## trans,trans-Muconic acid

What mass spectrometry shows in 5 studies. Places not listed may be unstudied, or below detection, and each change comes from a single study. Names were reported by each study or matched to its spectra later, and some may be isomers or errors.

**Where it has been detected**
* feces (Homo sapiens)  2 studies
* urine (Homo sapiens)  1 study
* blood serum (Homo sapiens)  1 study
* heart (Rattus norvegicus)  1 study
* liver (Rattus norvegicus)  1 study